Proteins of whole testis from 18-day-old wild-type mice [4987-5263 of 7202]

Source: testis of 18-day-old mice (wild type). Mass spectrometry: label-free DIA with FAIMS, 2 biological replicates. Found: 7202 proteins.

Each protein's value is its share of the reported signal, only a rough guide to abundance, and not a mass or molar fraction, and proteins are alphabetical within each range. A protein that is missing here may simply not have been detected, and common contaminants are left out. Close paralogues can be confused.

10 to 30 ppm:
gene	accession	protein
2310061I04Rik	B8JJ69	RIKEN cDNA 2310061I04 gene
3830403N18Rik	Q9D6C3	RIKEN cDNA 3830403N18 gene
Abca2	P41234	ATP-binding cassette sub-family A member 2
Abca5	Q8K448	Cholesterol transporter ABCA5
Abhd17a	Q99JW1	Alpha/beta hydrolase domain-containing protein 17A
Acot8	P58137	Acyl-coenzyme A thioesterase 8
Actr8	Q8R2S9	Actin-related protein 8
Adam17	Q9Z0F8	Disintegrin and metalloproteinase domain-containing protein 17
Adck1	Q9D0L4	AarF domain-containing protein kinase 1
Adck5	Q80V03	Uncharacterized aarF domain-containing protein kinase 5
Adgrg1	Q8K209	Adhesion G-protein coupled receptor G1
Aff4	Q9ESC8	AF4/FMR2 family member 4
Afg2b	A0A7N9VSG0	ATPase family gene 2 protein homolog B
Akap10	O88845	A-kinase anchor protein 10, mitochondrial
Akap9	Q70FJ1	A-kinase anchor protein 9
Als2	Q920R0	Alsin
Ammecr1	Q9JHT5	Nuclear protein AMMECR1
Amn1	B8JKV0	Protein AMN1 homolog
Ampd3	O08739	AMP deaminase 3
Anapc7	Q9WVM3	Anaphase-promoting complex subunit 7
Ank1	Q02357	Ankyrin-1
Ap4m1	Q9JKC7	AP-4 complex subunit mu-1
Arrb1	Q8BWG8	Beta-arrestin-1
Asap1	Q9QWY8	Arf-GAP with SH3 domain, ANK repeat and PH domain-containing protein 1
Asb9	Q91ZT8	Ankyrin repeat and SOCS box protein 9
Atpaf2	Q91YY4	ATP synthase mitochondrial F1 complex assembly factor 2
B4galnt1	Q09200	Beta-1,4 N-acetylgalactosaminyltransferase 1
Bbs9	Q811G0	Protein PTHB1
Bcam	Q9R069	Basal cell adhesion molecule
Bcap29	Q61334	B-cell receptor-associated protein 29
Bltp3b	A2RSJ4	Bridge-like lipid transfer protein family member 3B
Bod1	Q5SQY2	Biorientation of chromosomes in cell division protein 1
Borcs6	Q9D6W8	BLOC-1-related complex subunit 6
Brd7	O88665	Bromodomain-containing protein 7
C2cd5	Q7TPS5	C2 domain-containing protein 5
C9orf72	Q6DFW0	Guanine nucleotide exchange factor C9orf72 homolog
Camk1	Q91YS8	Calcium/calmodulin-dependent protein kinase type 1
Camlg	P49070	Guided entry of tail-anchored proteins factor CAMLG
Carm1	Q9WVG6	Histone-arginine methyltransferase CARM1
Ccdc117	Q6PB51	Coiled-coil domain-containing protein 117
Ccdc86	Q9JJ89	Coiled-coil domain-containing protein 86
Ccdc9	Q8VC31	Coiled-coil domain-containing protein 9
Cdc37l1	Q9CZP7	Hsp90 co-chaperone Cdc37-like 1
Cdh23	Q99PF4	Cadherin-23
Cerk	Q8K4Q7	Ceramide kinase
Cers5	Q9D6K9	Ceramide synthase 5
Chd2	E9PZM4	Chromodomain-helicase-DNA-binding protein 2
Chd6	A3KFM7	Chromodomain-helicase-DNA-binding protein 6
Clcn6	O35454	H(+)/Cl(-) exchange transporter 6
Cnst	Q8CBC4	Consortin
Comtd1	Q8BIG7	Catechol O-methyltransferase domain-containing protein 1
Coq3	Q8BMS4	Ubiquinone biosynthesis O-methyltransferase, mitochondrial
Cox16	Q9CR63	Cytochrome c oxidase assembly protein COX16 homolog, mitochondrial
Cox6b2	Q80ZN9	Cytochrome c oxidase subunit 6B2
Cpeb1	P70166	Cytoplasmic polyadenylation element-binding protein 1
Creld1	Q91XD7	Protein disulfide isomerase Creld1
Crtc1	Q68ED7	CREB-regulated transcription coactivator 1
Ctnna3	Q65CL1	Catenin alpha-3
Ctu1	Q99J10	Cytoplasmic tRNA 2-thiolation protein 1
Cyld	Q80TQ2	Ubiquitin carboxyl-terminal hydrolase CYLD
Cyth1	Q9QX11	Cytohesin-1
Dcaf8l	A2AHY8	DDB1 and CUL4 associated factor 8 like
Ddx59	Q9DBN9	Probable ATP-dependent RNA helicase DDX59
Decr2	Q9WV68	Peroxisomal 2,4-dienoyl-CoA reductase [(3E)-enoyl-CoA-producing]
Derpc	P0CG14	Decreased expression in renal and prostate cancer protein
Dgcr8	Q9EQM6	Microprocessor complex subunit DGCR8
Dhx37	Q6NZL1	DEAH (Asp-Glu-Ala-His) box polypeptide 37
Dip2a	Q8BWT5	Disco-interacting protein 2 homolog A
Dmrtc1c2	Q9D410	DMRT-like family C1c1
Dmxl2	Q8BPN8	DmX-like protein 2
Dnajc16	Q80TN4	DnaJ homolog subfamily C member 16
Dop1b	Q3UHQ6	Protein DOP1B
Dpy19l1	A6X919	Protein C-mannosyl-transferase DPY19L1
Dtx2	Q8R3P2	Probable E3 ubiquitin-protein ligase DTX2
Eif2ak4	Q9QZ05	eIF-2-alpha kinase GCN2
Elp4	Q9ER73	Elongator complex protein 4
Eno2	P17183	Gamma-enolase
Entpd6	Q3U0P5	Ectonucleoside triphosphate diphosphohydrolase 6
Epdr1	Q99M71	Mammalian ependymin-related protein 1
Ern1	Q9EQY0	Serine/threonine-protein kinase/endoribonuclease IRE1
Etnk1	Q9D4V0	Ethanolamine kinase 1
Fadd	Q61160	FAS-associated death domain protein
Fam120c	Q8C3F2	Constitutive coactivator of PPAR-gamma-like protein 2
Fam13b	Q8K2H3	Protein FAM13B
Fbp1	Q9QXD6	Fructose-1,6-bisphosphatase 1
Fdx2	Q9CPW2	Ferredoxin-2, mitochondrial
Fhod1	Q6P9Q4	FH1/FH2 domain-containing protein 1
Fignl1	Q8BPY9	Fidgetin-like protein 1
Fmo2	Q8K2I3	Dimethylaniline monooxygenase [N-oxide-forming] 2
Fndc3a	Q8BX90	Fibronectin type-III domain-containing protein 3A
Fra10ac1	Q8BP78	Protein FRA10AC1 homolog
Galns	Q571E4	N-acetylgalactosamine-6-sulfatase
Gas6	Q61592	Growth arrest-specific protein 6
Gda	Q9R111	Guanine deaminase
Gigyf1	Q99MR1	GRB10-interacting GYF protein 1
Glb1l	Q8VC60	Beta-galactosidase-1-like protein
Glce	Q9EPS3	D-glucuronyl C5-epimerase
Gltp	Q9JL62	Glycolipid transfer protein
Gm1141	J9JI72	Predicted gene 1141
Golga1	Q9CW79	Golgin subfamily A member 1
Golph3l	Q8R088	Golgi phosphoprotein 3-like
Gpatch1	Q9DBM1	G patch domain-containing protein 1
Gtse1	Q8R080	G2 and S phase-expressed protein 1
Hace1	Q3U0D9	E3 ubiquitin-protein ligase HACE1
Heatr6	Q6P1G0	HEAT repeat-containing protein 6
Hebp2	Q9WU63	Heme-binding protein 2
Hip1r	Q9JKY5	Huntingtin-interacting protein 1-related protein
Hpdl	Q8K248	4-hydroxyphenylpyruvate dioxygenase-like protein
Hscb	Q8K3A0	Iron-sulfur cluster co-chaperone protein HscB
Hsd17b7	O88736	3-keto-steroid reductase/17-beta-hydroxysteroid dehydrogenase 7
Igf2bp3	Q9CPN8	Insulin-like growth factor 2 mRNA-binding protein 3
Igkv10-96	P01644	Ig kappa chain V-V region HP R16.7
Impdh1	P50096	Inosine-5'-monophosphate dehydrogenase 1
Ing4	Q8C0D7	Inhibitor of growth protein 4
Insl3	O09107	Insulin-like 3
Itih5	Q8BJD1	Inter-alpha-trypsin inhibitor heavy chain H5
Jmjd7	P0C872	Bifunctional peptidase and (3S)-lysyl hydroxylase Jmjd7
Katnb1	Q8BG40	Katanin p80 WD40 repeat-containing subunit B1
Kct2	Q8K201	Keratinocyte-associated transmembrane protein 2
Kctd18	E0CZ26	Potassium channel tetramerisation domain containing 18
Kdm5b	Q80Y84	Lysine-specific demethylase 5B
Kdm6a	O70546	Lysine-specific demethylase 6A
Kmt2b	O08550	Histone-lysine N-methyltransferase 2B
Krt19	P19001	Keratin, type I cytoskeletal 19
Lamtor5	Q9D1L9	Ragulator complex protein LAMTOR5
Lipt2	Q9D009	Octanoyl-[acyl-carrier-protein]:protein N-octanoyltransferase LIPT2, mitochondrial
Lpcat1	Q3TFD2	Lysophosphatidylcholine acyltransferase 1
Lrrc8a	Q80WG5	Volume-regulated anion channel subunit LRRC8A
Lrrc8c	Q8R502	Volume-regulated anion channel subunit LRRC8C
Ltv1	Q6NSQ7	Protein LTV1 homolog
Map1a	Q9QYR6	Microtubule-associated protein 1A
Map2k6	P70236	Dual specificity mitogen-activated protein kinase kinase 6
Map3k21	Q8VDG6	Mitogen-activated protein kinase kinase kinase 21
Map3k7	Q62073	Mitogen-activated protein kinase kinase kinase 7
Map7d1	A2AJI0	MAP7 domain-containing protein 1
Mcee	Q9D1I5	Methylmalonyl-CoA epimerase, mitochondrial
Mcts2	Q9CQ21	Malignant T-cell-amplified sequence 2
Med25	Q8VCB2	Mediator of RNA polymerase II transcription subunit 25
Meiosin	A0A5K7RLP0	Meiosis initiator protein
Mettl7a3	G3X9G9	Methyltransferase like 7A3
Mief1	Q8BGV8	Mitochondrial dynamics protein MID51
Miga1	Q4QQM5	Mitoguardin 1
Mmab	Q9D273	Corrinoid adenosyltransferase MMAB
Mphosph6	Q9D1Q1	M-phase phosphoprotein 6
Mrpl19	Q9D338	Large ribosomal subunit protein bL19m
Mrpl32	Q9DCI9	Large ribosomal subunit protein bL32m
Mrps18b	Q99N84	Small ribosomal subunit protein mS40
Mrps21	P58059	Small ribosomal subunit protein bS21m
Mrps25	Q9D125	Small ribosomal subunit protein mS25
mt-Nd2	P03893	NADH-ubiquinone oxidoreductase chain 2
Mtnd4	P03911	NADH-ubiquinone oxidoreductase chain 4
Mto1	Q923Z3	5-taurinomethyluridine-[tRNA] synthase subunit MTO1, mitochondrial
Naa40	Q8VE10	N-alpha-acetyltransferase 40
Nanp	Q9CPT3	N-acylneuraminate-9-phosphatase
Nars2	Q8BGV0	Asparaginyl-tRNA synthetase
Ncapd3	Q6ZQK0	Condensin-2 complex subunit D3
Ncbp3	Q8BZR9	Nuclear cap-binding protein subunit 3
Nol7	Q9D7Z3	U3 small nucleolar RNA-associated protein NOL7
Ntan1	Q64311	Protein N-terminal asparagine amidohydrolase
Nudt12	Q9DCN1	NAD-capped RNA hydrolase NUDT12
Odr4	Q4PJX1	Protein odr-4 homolog
Oxsm	Q9D404	3-oxoacyl-[acyl-carrier-protein] synthase, mitochondrial
P01654	P01654	Ig kappa chain V-III region PC 2880/PC 1229
Pak1	O88643	Serine/threonine-protein kinase PAK 1
Pam16	Q9CQV1	Mitochondrial import inner membrane translocase subunit TIM16
Pbxip1	Q3TVI8	Pre-B-cell leukemia transcription factor-interacting protein 1
Pcf11	G3X9Z4	Pre-mRNA cleavage complex 2 protein Pcf11
Pdcd2l	Q8C5N5	Programmed cell death protein 2-like
Pelo	Q80X73	Protein pelota homolog
Pgpep1	Q9ESW8	Pyroglutamyl-peptidase 1
Phf6	Q9D4J7	PHD finger protein 6
Pi4k2b	Q8CBQ5	Phosphatidylinositol 4-kinase type 2-beta
Pias3	O54714	E3 SUMO-protein ligase PIAS3
Pla2r1	Q62028	Secretory phospholipase A2 receptor
Pm20d1	Q8C165	N-fatty-acyl-amino acid synthase/hydrolase PM20D1
Pmvk	Q9D1G2	Phosphomevalonate kinase
Pola2	P33611	DNA polymerase alpha subunit B
Polr1g	Q76KJ5	DNA-directed RNA polymerase I subunit RPA34
Polr3k	Q9CQZ7	DNA-directed RNA polymerase III subunit RPC10
Pomp	Q9CQT5	Proteasome maturation protein
Ppic	P30412	Peptidyl-prolyl cis-trans isomerase C
Ppp1r13l	Q5I1X5	RelA-associated inhibitor
Ppt2	O35448	Lysosomal thioesterase PPT2
Prcp	Q7TMR0	Lysosomal Pro-X carboxypeptidase
Prmt6	Q6NZB1	Protein arginine N-methyltransferase 6
Prmt9	Q3U3W5	Protein arginine N-methyltransferase 9
Ptpn13	Q64512	Tyrosine-protein phosphatase non-receptor type 13
Pxmp4	Q9JJW0	Peroxisomal membrane protein 4
Rab28	Q99KL7	Ras-related protein Rab-28
Rad1	Q9QWZ1	Cell cycle checkpoint protein RAD1
Rad51	Q08297	DNA repair protein RAD51 homolog 1
Rasa3	Q60790	Ras GTPase-activating protein 3
Rbm7	Q9CQT2	RNA-binding protein 7
Rcc1l	Q9CYF5	RCC1-like G exchanging factor-like protein
Rdh13	Q8CEE7	Retinol dehydrogenase 13
Ripk3	Q9QZL0	Receptor-interacting serine/threonine-protein kinase 3
Ripor1	Q68FE6	Rho family-interacting cell polarization regulator 1
Rnasel	Q05921	2-5A-dependent ribonuclease
Rrp7a	Q9D1C9	Ribosomal RNA-processing protein 7 homolog A
Rxra	P28700	Retinoic acid receptor RXR-alpha
Scaf1	Q5U4C3	Splicing factor, arginine/serine-rich 19
Selenos	Q9BCZ4	Selenoprotein S
Senp1	P59110	Sentrin-specific protease 1
Sesn1	P58006	Sestrin-1
Setd2	E9Q5F9	Histone-lysine N-methyltransferase SETD2
Sfr1	Q8BP27	Swi5-dependent recombination DNA repair protein 1 homolog
Sfswap	Q3USH5	Splicing factor, suppressor of white-apricot homolog
Sgk3	Q9ERE3	Serine/threonine-protein kinase Sgk3
Sh3gl3	Q62421	Endophilin-A3
Shcbp1	Q9Z179	SHC SH2 domain-binding protein 1
Shprh	Q7TPQ3	E3 ubiquitin-protein ligase SHPRH
Siae	P70665	Sialate O-acetylesterase
Sidt2	Q8CIF6	SID1 transmembrane family member 2
Sigmar1	O55242	Sigma non-opioid intracellular receptor 1
Slc12a6	Q924N4	Solute carrier family 12 member 6
Slc1a5	P51912	Neutral amino acid transporter B(0)
Slc30a1	Q60738	Proton-coupled zinc antiporter SLC30A1
Slc35a2	Q9R0M8	UDP-galactose translocator
Slc35d1	A2AKQ0	Nucleotide sugar transporter SLC35D1
Slc52a3	Q9D6X5	Solute carrier family 52, riboflavin transporter, member 3
Smad3	Q8BUN5	Mothers against decapentaplegic homolog 3
Smarcad1	Q04692	SWI/SNF-related matrix-associated actin-dependent regulator of chromatin subfamily A containing DEAD/H box 1
Smg5	Q6ZPY2	Nonsense-mediated mRNA decay factor SMG5
Smn1	P97801	Survival motor neuron protein
Snx13	Q6PHS6	Sorting nexin-13
Sos2	Q02384	Son of sevenless homolog 2
Sowahd	Q8BY98	Ankyrin repeat domain-containing protein SOWAHD
Spc25	Q3UA16	Kinetochore protein Spc25
Spice1	Q8C804	Spindle and centriole-associated protein 1
Sra1	Q80VJ2	Steroid receptor RNA activator 1
Srgap3	Q812A2	SLIT-ROBO Rho GTPase-activating protein 3
Stra8	P70278	Stimulated by retinoic acid gene 8 protein
Stx16	Q8BVI5	Syntaxin-16
Stx5	Q8K1E0	Syntaxin-5
Susd2	Q9DBX3	Sushi domain-containing protein 2
Synrg	Q5SV85	Synergin gamma
Szrd1	Q6NXN1	SUZ RNA-binding domain-containing
Taf4b	G5E8Z2	Transcription initiation factor TFIID subunit 4B
Tagln3	Q9R1Q8	Transgelin-3
Tango6	Q8C3S2	Transport and Golgi organization protein 6 homolog
Tatdn1	Q6P8M1	Deoxyribonuclease TATDN1
Tesmin	Q9WTJ6	Tesmin
Tfeb	Q9R210	Transcription factor EB
Tgoln1/Tgoln2	Q62313	Trans-Golgi network integral membrane protein 1
Thtpa	Q8JZL3	Thiamine-triphosphatase
Timm10	P62073	Mitochondrial import inner membrane translocase subunit Tim10
Timm17b	Q9Z0V7	Mitochondrial import inner membrane translocase subunit Tim17-B
Timm29	Q8BGX2	Mitochondrial import inner membrane translocase subunit Tim29
Tk2	Q9R088	Thymidine kinase 2, mitochondrial
Tmem115	Q9WUH1	Transmembrane protein 115
Tmem177	Q8BPE4	Transmembrane protein 177
Tmem30a	Q8VEK0	Cell cycle control protein 50A
Tor1b	Q9ER41	Torsin-1B
Trafd1	Q3UDK1	TRAF-type zinc finger domain-containing protein 1
Trim56	Q80VI1	E3 ubiquitin-protein ligase TRIM56
Trir	Q9D735	Telomerase RNA component interacting RNase
Ttk	P35761	Dual specificity protein kinase TTK
Txndc15	Q6P6J9	Thioredoxin domain-containing protein 15
Ubap1	Q8BH48	Ubiquitin-associated protein 1
Ube2j2	Q6P073	Ubiquitin-conjugating enzyme E2 J2
Uhrf2	Q7TMI3	E3 ubiquitin-protein ligase UHRF2
Uqcc3	Q8K2T4	Ubiquinol-cytochrome-c reductase complex assembly factor 3
Utp25	Q8BTT6	U3 small nucleolar RNA-associated protein 25 homolog
Vma21	Q78T54	Vacuolar ATPase assembly integral membrane protein Vma21
Wac	Q924H7	WW domain-containing adapter protein with coiled-coil
Washc3	Q9CR27	WASH complex subunit 3
Wdr41	Q3UDP0	WD repeat-containing protein 41
Wdr62	Q3U3T8	WD repeat-containing protein 62
Xylb	Q3TNA1	Xylulose kinase
Yme1l1	O88967	ATP-dependent zinc metalloprotease YME1L1
Zer1	Q80ZJ6	Protein zer-1 homolog
Zfp280b	Q505F4	Zinc finger protein 280B
Zfp512b	Q6PHP4	Zinc finger protein 512B
Zfyve19	Q9DAZ9	Abscission/NoCut checkpoint regulator
Zmiz2	Q8CIE2	Zinc finger MIZ domain-containing protein 2
Zyg11b	Q3UFS0	Protein zyg-11 homolog B
Zzef1	Q5SSH7	Zinc finger ZZ-type and EF-hand domain-containing protein 1